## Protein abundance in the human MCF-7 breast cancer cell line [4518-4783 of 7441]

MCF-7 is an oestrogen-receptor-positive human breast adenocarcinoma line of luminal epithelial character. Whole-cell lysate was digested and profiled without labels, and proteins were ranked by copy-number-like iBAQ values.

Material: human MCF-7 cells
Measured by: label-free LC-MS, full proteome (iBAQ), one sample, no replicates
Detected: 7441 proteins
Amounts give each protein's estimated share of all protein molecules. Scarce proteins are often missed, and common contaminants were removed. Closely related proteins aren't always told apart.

| rank | gene name | abundance (ppm) |
| --- | --- | --- |
| 4518 | SLC39A10 | 9.4 |
| 4519 | DDX10 | 9.4 |
| 4520 | PAK1IP1 | 9.4 |
| 4521 | HAUS1 | 9.3 |
| 4522 | LRCH1 | 9.3 |
| 4523 | POLB | 9.3 |
| 4524 | FCHO2 | 9.3 |
| 4525 | ENOSF1 | 9.3 |
| 4526 | BUD13 | 9.3 |
| 4527 | NKAP/NKAPL | 9.3 |
| 4528 | FKBPL | 9.3 |
| 4529 | GSTT1 | 9.3 |
| 4530 | ANO10 | 9.3 |
| 4531 | PEX16 | 9.3 |
| 4532 | FRYL | 9.3 |
| 4533 | CTTNBP2NL | 9.3 |
| 4534 | HSD17B7 | 9.3 |
| 4535 | NIPBL | 9.3 |
| 4536 | KBTBD6 | 9.3 |
| 4537 | PLK1 | 9.3 |
| 4538 | MAML1 | 9.3 |
| 4539 | USP24 | 9.3 |
| 4540 | HPS3 | 9.3 |
| 4541 | TMX3 | 9.2 |
| 4542 | CACUL1 | 9.2 |
| 4543 | SDE2 | 9.2 |
| 4544 | CHD1 | 9.2 |
| 4545 | METTL5 | 9.2 |
| 4546 | Q6ZSR9 | 9.2 |
| 4547 | RALGAPA1 | 9.2 |
| 4548 | SLC25A46 | 9.2 |
| 4549 | SDF2L1 | 9.2 |
| 4550 | MACROH2A1 | 9.2 |
| 4551 | JTB | 9.2 |
| 4552 | SLC19A2 | 9.2 |
| 4553 | ABCC1 | 9.2 |
| 4554 | NIPA1 | 9.2 |
| 4555 | FRA10AC1 | 9.1 |
| 4556 | TTC27 | 9.1 |
| 4557 | TACC2 | 9.1 |
| 4558 | SYTL2 | 9.1 |
| 4559 | ATP2C1 | 9.1 |
| 4560 | NUBP2 | 9.1 |
| 4561 | ZZEF1 | 9.1 |
| 4562 | AKAP10 | 9.1 |
| 4563 | NAAA | 9.1 |
| 4564 | NUP107 | 9.1 |
| 4565 | NFXL1 | 9.1 |
| 4566 | DCAF5 | 9.1 |
| 4567 | TSEN2 | 9.1 |
| 4568 | METTL2B | 9.1 |
| 4569 | CDC42BPG | 9.1 |
| 4570 | PLCG2 | 9.1 |
| 4571 | RGL2 | 9 |
| 4572 | BCKDK | 9 |
| 4573 | PTGR1 | 9 |
| 4574 | GPS2 | 9 |
| 4575 | MLLT10 | 9 |
| 4576 | IFT74 | 9 |
| 4577 | MT-ND1 | 9 |
| 4578 | CDT1 | 9 |
| 4579 | CIT | 9 |
| 4580 | CCM2 | 9 |
| 4581 | NUDT6 | 8.9 |
| 4582 | PANK4 | 8.9 |
| 4583 | RAB24 | 8.9 |
| 4584 | LCORL | 8.9 |
| 4585 | SHARPIN | 8.9 |
| 4586 | RAD18 | 8.9 |
| 4587 | PAN3 | 8.9 |
| 4588 | RECQL5 | 8.9 |
| 4589 | VWA5A | 8.9 |
| 4590 | LRRC8D | 8.9 |
| 4591 | ADAT1 | 8.9 |
| 4592 | AGRN | 8.9 |
| 4593 | CEP43 | 8.9 |
| 4594 | CAAP1 | 8.9 |
| 4595 | POM121C/POM121 | 8.9 |
| 4596 | NDUFAF8 | 8.9 |
| 4597 | AKT3 | 8.8 |
| 4598 | BTN2A1 | 8.8 |
| 4599 | TSPAN15 | 8.8 |
| 4600 | MLPH | 8.8 |
| 4601 | PISD | 8.8 |
| 4602 | ODR4 | 8.8 |
| 4603 | PYROXD2 | 8.8 |
| 4604 | SKA2 | 8.8 |
| 4605 | ATF7IP | 8.8 |
| 4606 | MYO9B | 8.8 |
| 4607 | MPC2 | 8.8 |
| 4608 | ITFG2 | 8.8 |
| 4609 | ARRB2 | 8.8 |
| 4610 | FAM234A | 8.8 |
| 4611 | OS9 | 8.8 |
| 4612 | NT5DC3 | 8.8 |
| 4613 | PDE7A | 8.8 |
| 4614 | AKR1C1 | 8.8 |
| 4615 | SFXN2 | 8.7 |
| 4616 | UHRF2 | 8.7 |
| 4617 | GAB1 | 8.7 |
| 4618 | EPN2 | 8.7 |
| 4619 | MAN2C1 | 8.7 |
| 4620 | SPA17 | 8.7 |
| 4621 | PBX3 | 8.7 |
| 4622 | RNF123 | 8.7 |
| 4623 | ZC3H13 | 8.7 |
| 4624 | HDDC3 | 8.7 |
| 4625 | NCEH1 | 8.7 |
| 4626 | DHRS11 | 8.6 |
| 4627 | SDR39U1 | 8.6 |
| 4628 | CES1 | 8.6 |
| 4629 | IMPACT | 8.6 |
| 4630 | FAM193B | 8.6 |
| 4631 | NRP1 | 8.6 |
| 4632 | ABCD3 | 8.6 |
| 4633 | HECTD1 | 8.6 |
| 4634 | TCAF2 | 8.6 |
| 4635 | PLCB4 | 8.6 |
| 4636 | ATG5 | 8.6 |
| 4637 | HIRA | 8.6 |
| 4638 | DHRSX | 8.6 |
| 4639 | VEZT | 8.6 |
| 4640 | CDK13 | 8.6 |
| 4641 | MSL2 | 8.6 |
| 4642 | WDFY1 | 8.6 |
| 4643 | ARGLU1 | 8.5 |
| 4644 | METAP2 | 8.5 |
| 4645 | BIRC6 | 8.5 |
| 4646 | MTR | 8.5 |
| 4647 | BAK1 | 8.5 |
| 4648 | STX17 | 8.5 |
| 4649 | WASF1 | 8.5 |
| 4650 | NFRKB | 8.5 |
| 4651 | WDR59 | 8.5 |
| 4652 | MEN1 | 8.5 |
| 4653 | MB21D2 | 8.5 |
| 4654 | PUM3 | 8.5 |
| 4655 | WEE1 | 8.4 |
| 4656 | NME4 | 8.4 |
| 4657 | NFU1 | 8.4 |
| 4658 | FASTKD5 | 8.4 |
| 4659 | RPRD1A | 8.4 |
| 4660 | PIEZO1 | 8.4 |
| 4661 | RBKS | 8.4 |
| 4662 | SCRN3 | 8.4 |
| 4663 | SEPTIN5 | 8.4 |
| 4664 | REPS2 | 8.4 |
| 4665 | BICD2 | 8.4 |
| 4666 | ASCC2 | 8.4 |
| 4667 | FERMT1 | 8.4 |
| 4668 | C19orf47 | 8.3 |
| 4669 | TMC4 | 8.3 |
| 4670 | SLC25A37 | 8.3 |
| 4671 | GPATCH11 | 8.3 |
| 4672 | NT5C3B | 8.3 |
| 4673 | FAM124A | 8.3 |
| 4674 | NCF1C/NCF1/NCF1B | 8.3 |
| 4675 | DDX56 | 8.3 |
| 4676 | HDAC6 | 8.3 |
| 4677 | EVL | 8.3 |
| 4678 | TMF1 | 8.3 |
| 4679 | NSUN4 | 8.3 |
| 4680 | SEPTIN3 | 8.3 |
| 4681 | MCRS1 | 8.3 |
| 4682 | SLC25A4 | 8.3 |
| 4683 | MBNL3 | 8.3 |
| 4684 | ZHX3 | 8.3 |
| 4685 | DENND3 | 8.3 |
| 4686 | LANCL2 | 8.3 |
| 4687 | NXN | 8.3 |
| 4688 | ISG20L2 | 8.3 |
| 4689 | RAB5IF | 8.2 |
| 4690 | OGDHL | 8.2 |
| 4691 | ALG3 | 8.2 |
| 4692 | DMXL2 | 8.2 |
| 4693 | CGREF1 | 8.2 |
| 4694 | UBR2 | 8.2 |
| 4695 | GATAD1 | 8.2 |
| 4696 | ANKRD40 | 8.2 |
| 4697 | SP3 | 8.2 |
| 4698 | PDSS2 | 8.2 |
| 4699 | ARHGAP5 | 8.2 |
| 4700 | ARL6IP6 | 8.2 |
| 4701 | MAP4K4 | 8.2 |
| 4702 | THUMPD2 | 8.2 |
| 4703 | S100A9 | 8.2 |
| 4704 | OCIAD1 | 8.2 |
| 4705 | INO80C | 8.2 |
| 4706 | SEC24D | 8.2 |
| 4707 | TBC1D1 | 8.1 |
| 4708 | RAB33B | 8.1 |
| 4709 | DNAJC21 | 8.1 |
| 4710 | SEPTIN10 | 8.1 |
| 4711 | MIA3 | 8.1 |
| 4712 | EPB41L3 | 8.1 |
| 4713 | TJAP1 | 8.1 |
| 4714 | CELSR2 | 8.1 |
| 4715 | FAM83H | 8.1 |
| 4716 | CYB5A | 8.1 |
| 4717 | CRELD2 | 8.1 |
| 4718 | CRELD1 | 8.1 |
| 4719 | MPRIP | 8.1 |
| 4720 | FLCN | 8.1 |
| 4721 | SMCR8 | 8.1 |
| 4722 | PARG | 8.1 |
| 4723 | BANP | 8.1 |
| 4724 | CTSH | 8.1 |
| 4725 | PPM1E | 8 |
| 4726 | BAG2 | 8 |
| 4727 | DTNB | 8 |
| 4728 | SYNE2 | 8 |
| 4729 | ATF2 | 8 |
| 4730 | GPATCH1 | 8 |
| 4731 | GET1 | 8 |
| 4732 | TAF5L | 8 |
| 4733 | DSN1 | 8 |
| 4734 | SMG7 | 8 |
| 4735 | GNAQ | 8 |
| 4736 | GATB | 8 |
| 4737 | TENT4B | 8 |
| 4738 | NPC1 | 8 |
| 4739 | STK38L | 8 |
| 4740 | CLCN3 | 8 |
| 4741 | CLYBL | 8 |
| 4742 | SIAE | 8 |
| 4743 | DHX32 | 8 |
| 4744 | ZNF574 | 8 |
| 4745 | PTRH1 | 7.9 |
| 4746 | MTRR | 7.9 |
| 4747 | DPY19L3 | 7.9 |
| 4748 | TYW1/TYW1B | 7.9 |
| 4749 | MED25 | 7.9 |
| 4750 | COQ8B | 7.9 |
| 4751 | USP36 | 7.9 |
| 4752 | GCC2 | 7.9 |
| 4753 | ARHGEF5 | 7.9 |
| 4754 | TAF3 | 7.9 |
| 4755 | OPLAH | 7.9 |
| 4756 | RIOK2 | 7.9 |
| 4757 | CCNC | 7.9 |
| 4758 | C3orf38 | 7.9 |
| 4759 | DNAJC15 | 7.9 |
| 4760 | ELP4 | 7.9 |
| 4761 | ACTR8 | 7.9 |
| 4762 | NTAN1 | 7.9 |
| 4763 | MON1B | 7.8 |
| 4764 | RRAGD | 7.8 |
| 4765 | MIS12 | 7.8 |
| 4766 | BCL2L11 | 7.8 |
| 4767 | GDAP2 | 7.8 |
| 4768 | RAPGEF6 | 7.8 |
| 4769 | JOSD2 | 7.8 |
| 4770 | TOP3B | 7.8 |
| 4771 | RAB43 | 7.8 |
| 4772 | WASF3 | 7.8 |
| 4773 | KBTBD7 | 7.8 |
| 4774 | RBCK1 | 7.8 |
| 4775 | ABL1 | 7.8 |
| 4776 | NOTCH3 | 7.8 |
| 4777 | EGFR | 7.8 |
| 4778 | SGF29 | 7.8 |
| 4779 | YTHDC2 | 7.8 |
| 4780 | SMG6 | 7.8 |
| 4781 | CEP97 | 7.8 |
| 4782 | JUNB | 7.8 |
| 4783 | FZD6 | 7.8 |